**Zymomonas mobilis def (Peptide deformylase)**

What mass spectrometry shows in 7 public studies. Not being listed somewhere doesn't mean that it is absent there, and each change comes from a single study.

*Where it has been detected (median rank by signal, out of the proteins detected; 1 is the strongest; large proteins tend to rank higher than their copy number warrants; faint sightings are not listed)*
cultured cells	no. 590 of 1500 (7 studies, 530 to 860)

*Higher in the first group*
Zymomonas mobilis ZM4 cultures grown anaerobically | 50% hydrolysate vs minimal medium | 1.6-fold (n=3)
Zymomonas mobilis ZM4 cultures grown anaerobically | 100% hydrolysate vs minimal medium | 2.4-fold (n=3)

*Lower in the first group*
cell pellets of Zymomonas mobilis ZM4 expressing Caulobacter crescentus glycosyl hydrolase GH3 | cellobiose-adapted growth vs glucose growth | 2-fold (n=3)
cell pellets of Zymomonas mobilis ZM4 expressing Caulobacter crescentus glycosyl hydrolase GH3 | sucrose-adapted growth vs glucose growth | 1.7-fold (n=3)
extracellular fraction (culture supernatant) of Zymomonas mobilis ZM4 expressing Caulobacter crescentus glycosyl hydrolase GH3 | cellobiose-adapted growth vs glucose growth | 1.5-fold (n=3)
Zymomonas mobilis ZM4 cells grown in rich medium with glucose | aerobic vs anaerobic growth, rich medium, stationary phase | 1.6-fold (n=3)